Escherichia coli ilvD, Dihydroxy-acid dehydratase

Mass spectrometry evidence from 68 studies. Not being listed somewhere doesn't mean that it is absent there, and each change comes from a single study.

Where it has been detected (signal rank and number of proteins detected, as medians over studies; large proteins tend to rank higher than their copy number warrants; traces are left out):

cultured cells (Escherichia coli with Piromyces finnis) — no. 280 of 1600 (1 study)
biofilm (Proteus mirabilis with Escherichia coli) — no. 530 of 5300 (1 study)
biofilm (Proteus mirabilis with Escherichia coli with Enterococcus faecalis) — no. 690 of 5700 (1 study)
cultured cells (Escherichia coli with Escherichia virus T7) — no. 620 of 2700 (1 study)
cultured cells — no. 630 of 1700 (58 studies, middle half 350 to 1000)
biofilm — no. 1200 of 2100 (2 studies, 1100 to 1400)
SNU-C5 cells (Homo sapiens with Escherichia coli) — no. 5600 of 9100 (1 study)

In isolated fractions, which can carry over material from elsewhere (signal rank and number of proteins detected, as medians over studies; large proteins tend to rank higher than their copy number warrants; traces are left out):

cultured cells, soluble fraction — no. 590 of 2100 (1 study)

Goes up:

Escherichia coli K-12 MG1655 cells | L31 deletion vs wild type | 1.7x (n=3)
Escherichia coli MG1655 cultures grown to mid-log phase | rpoB H526Y mutant vs wild type | 2.9x (n=3)
Escherichia coli ATCC 25922 grown to early stationary phase in Mueller-Hinton broth | nitroxoline-resistant mutant M7 vs wild type | 1.8x (n=4)
engineered formatotrophic Escherichia coli K4 strains carrying the mevalonate pathway plasmid | K4M* strain vs K4e parental strain, during mevalonate production | 1.7x (n=4)
engineered formatotrophic Escherichia coli K4 strains carrying the mevalonate pathway plasmid | evolved K4Me1 vs K4e parental strain, during mevalonate production | 2.6x (n=4)
engineered formatotrophic Escherichia coli K4 strains carrying the mevalonate pathway plasmid | evolved K4Me2 vs K4e parental strain, during mevalonate production | 7.5x (n=4)
engineered formatotrophic Escherichia coli K4 strains | evolved K4Me1 vs K4e parental strain | 1.6x (n=3)
engineered formatotrophic Escherichia coli K4 strains | evolved K4Me2 vs K4e parental strain | 2.5x (n=3)
human SNU-C5 colorectal cancer cells | EPEC-1 infection (2 h) vs uninfected | 27x (n=2)
human SNU-C5 colorectal cancer cells | EPEC-2 infection (2 h) vs uninfected | 22x (n=2)
human SNU-C5 colorectal cancer cells | EPEC-1 TirAA infection (2 h) vs uninfected | 33x (n=2)

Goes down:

Escherichia coli BW25113 cultures | CP4-57 prophage deletion vs wild type, mid-log in LB | 1.6x (n=3)
Escherichia coli BW25113 cultures | ssrA deletion vs wild type, mid-log in LB | 1.9x (n=3)
Escherichia coli W3110 Δrha cells carrying a rhamnose-inducible expression vector, grown in LB | periplasmic hGH production (DsbA signal peptide) vs empty vector | 1.7x (n=3)
Escherichia coli W3110 Δrha cells carrying a rhamnose-inducible expression vector, grown in LB | periplasmic hGH production (Hbp signal peptide) vs empty vector | 1.6x (n=3)
Escherichia coli W3110 Δrha cells carrying a rhamnose-inducible expression vector, grown in LB | periplasmic hGH production (OmpA signal peptide) vs empty vector | 1.6x (n=3)
Escherichia coli clinical strain B36 cells | human serum vs RPMI medium, 2 h | 1.8x (n=6)
Escherichia coli clinical strain MS14384 cells | human serum vs RPMI medium, 2 h | 2x (n=6)
Escherichia coli clinical strain MS14387 cells | human serum vs RPMI medium, 2 h | 1.5x (n=6)
extraintestinal pathogenic Escherichia coli strain UTI89 grown in LB to mid-log phase | miaA deletion vs wild type | quantified only in wild type (n=3)
OOPS interphase (protein-RNA adducts) from UV-cross-linked Escherichia coli K-12 DH5α cells grown in M9LB medium | early stationary phase vs exponential phase | 1.4x (n=3)
Escherichia coli K-12 MG1655 cells grown in Gutnick minimal medium and nitrogen-starved for 24 h | sdsR deletion vs wild type | 1.6x (n=3)
Escherichia coli ATCC 25922 grown to early stationary phase in Mueller-Hinton broth | nitroxoline-resistant mutant M10 vs wild type | 1.9x (n=4)
Escherichia coli K-12 MG1655 cultures | lon E240K suppressor vs rnpA49 parent, both at 30 C | 1.7x (n=2)
Escherichia coli K-12 MG1655 cultures | lon E240K suppressor vs rnpA49 parent, both at 40 C | 1.4x (n=2)
Escherichia coli BW25113 cells grown anaerobically in LB with nitrate | tusA deletion vs wild type | 6x (n=3)
Escherichia coli BW25113 cells grown anaerobically in LB with nitrate | mnmA deletion vs wild type | 1.5x (n=3)
Escherichia coli BW25113 cells grown in M9 minimal medium | glucose plus casamino acids vs glucose only, wild type | 4.6x (n=3)
Escherichia coli BW25113 cells grown in M9 minimal medium | glucose plus casamino acids vs glucose only, argR deletion | 3.3x (n=3)
Escherichia coli cells grown in M9 minimal medium | glucose plus casamino acids vs glucose only, strain LY177 | 3.2x (n=3)
Escherichia coli BW25113 cells grown in Mueller Hinton broth, exponential phase | tolC ybjP double deletion vs wild type, exponential phase | 2.9x (n=3)
Escherichia coli BW25113 cells grown in Mueller Hinton broth, stationary phase | tolC ybjP double deletion vs wild type, stationary phase | 2.3x (n=3)